# Med23 – Mediator of RNA polymerase II transcription subunit 23 in Rattus norvegicus [Q5EB59]

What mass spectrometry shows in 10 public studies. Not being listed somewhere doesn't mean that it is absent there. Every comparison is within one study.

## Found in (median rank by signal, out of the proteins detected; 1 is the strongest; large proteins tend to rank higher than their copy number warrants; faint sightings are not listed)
  spleen | no. 1100 of 2600 (1 study)
  INS-1 832/13 cells | no. 1500 of 3200 (1 study)
  heart primordium | no. 2500 of 7200 (1 study)
  R28 cells | no. 2100 of 4200 (1 study)
  INS-1E cells | no. 3300 of 10000 (1 study)
  astrocytes | no. 2200 of 3700 (1 study)
  primitive heart tube | no. 3200 of 7100 (1 study)
  cultured neuronal cells | no. 4400 of 6300 (1 study)
  neurointermediate lobe of pituitary | no. 5000 of 7800 (1 study)

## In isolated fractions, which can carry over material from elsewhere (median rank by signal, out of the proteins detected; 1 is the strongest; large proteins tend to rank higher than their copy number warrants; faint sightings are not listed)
  INS-1E cells, nucleus | no. 1900 of 9300 (1 study)
  INS-1E cells, membranes | no. 2200 of 9300 (1 study)

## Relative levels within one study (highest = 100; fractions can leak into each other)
  fractions of INS-1E cells: nucleus 100, membranes 65, whole 39, cytoplasm 32

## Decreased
  angiotumoroid (tumor cells plus microvascular fragments) vs microvascular fragment spheroid [angiotumoroids of primary rat breast tumor cells co-cultured with adipose-derived microvascular fragments in low-attachment culture vs spheroids of rat adipose-derived microvascular fragments grown in low-attachment culture]: 5-fold (n=4)
  7-day myotubes vs undifferentiated myoblasts [membrane-enriched fraction of rat L6 myoblast cell line differentiated into myotubes]: 1.3-fold (n=3)

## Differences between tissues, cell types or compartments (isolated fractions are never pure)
  cytoplasm vs total lysate [Rattus norvegicus INS-1E cells]: 1.6-fold lower (n=3)
  nucleus vs total lysate [Rattus norvegicus INS-1E cells]: 2.3-fold higher (n=3)